# Taf4b Transcription initiation factor TFIID subunit 4B, Mus musculus [G5E8Z2]

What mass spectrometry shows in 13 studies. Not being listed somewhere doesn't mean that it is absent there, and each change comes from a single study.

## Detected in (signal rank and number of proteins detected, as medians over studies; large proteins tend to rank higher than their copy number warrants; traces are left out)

spermatocytes; #2000 of 7000 (1 study)
NIH-3T3 cells; #2700 of 5700 (1 study)
CGR8 cells; #3500 of 6000 (1 study)
spermatogonia; #4000 of 7300 (1 study)
J774A.1 cells; #3900 of 5900 (1 study)
testis; #5200 of 9600 (2 studies, 4800 to 5500)
CD8+ T cells; #5300 of 7900 (1 study)

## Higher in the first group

mouse embryonic fibroblasts and early iPSC colonies during reprogramming with Yamanaka factors | CYLD-deficient vs wild-type, day 3 of reprogramming | 1.6x (n=3)
mouse embryonic fibroblasts and early iPSC colonies during reprogramming with Yamanaka factors | day 3 vs day 0 of reprogramming, CYLD-deficient | 1.9x (n=3)
sorted male germ cells from mouse testis | zygotene vs leptotene spermatocytes | 1.8x (n=3)

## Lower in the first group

splenic follicular B cells from mice, sorted and activated in culture with anti-IgM and IL-4 for 24 h | Myc knockout vs control | 1.6x (n=3)
mouse EPP2 pancreatic cancer cells with doxycycline-induced Cas9 | Ctu1 knockout vs control, both with 50 nM rapamycin | 1.9x (n=5)
sorted male germ cells from mouse testis | early pachytene vs zygotene spermatocytes | 2.2x (n=3)
testes of postnatal day 14 mice | Stra8-Cre Rnu11 (U11 snRNA) knockout vs control | 1.5x (n=3)

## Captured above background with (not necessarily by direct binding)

streptavidin pull-downs of nuclear lysates from mouse embryonic stem cells expressing BASU-tagged constructs | TAF3 reader-BASU pull-down vs nuclear BASU alone | quantified only in TAF3 reader (n=4)
anti-mAID pull-downs from nuclear extracts of mouse embryonic stem cells with endogenous BRD2-mAID-V5 | BRD2 (anti-mAID) pull-down vs IgG control | quantified only in BRD2 pull-down (n=3)
streptavidin pull-downs of TurboID-biotinylated proteins from mouse N2a neuroblastoma cells stably expressing TurboID, labelled with 50 µM biotin for 30 min | BIN1 isoform 1-TurboID vs cytosolic TurboID proximity labeling | 5.1x (n=3)